**Mouse plasma metabolites after 10 Gy gamma irradiation in iron-loaded mice, positive-ion LC-MS**

Mice were loaded with iron by repeated intravenous injections of iron dextran, a model of the iron overload seen in chronically transfused patients. Two days later they received 10 Gy of caesium-137 gamma radiation, split into two fractions three hours apart, a myeloablative dose of the kind used before bone marrow transplantation. Heparinized plasma was collected by cardiac puncture four days after irradiation and compared with plasma from iron-loaded mice that were not irradiated.

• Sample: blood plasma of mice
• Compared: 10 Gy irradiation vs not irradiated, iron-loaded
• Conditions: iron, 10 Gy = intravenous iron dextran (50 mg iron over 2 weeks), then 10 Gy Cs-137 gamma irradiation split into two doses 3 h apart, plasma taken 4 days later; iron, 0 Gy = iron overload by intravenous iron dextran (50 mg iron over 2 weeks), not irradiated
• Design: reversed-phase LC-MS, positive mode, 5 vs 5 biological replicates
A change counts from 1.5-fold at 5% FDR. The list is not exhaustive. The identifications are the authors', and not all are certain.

Of 79 compounds compared, none was higher and 2 lower in “iron, 10 Gy” than in “iron, 0 Gy”.

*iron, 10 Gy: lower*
• Pyridoxal: 2.8×
• Cytosine: 1.8×

Both metabolites that fall are small molecules. Pyridoxal is a vitamin B6 form and cytosine is a free pyrimidine base.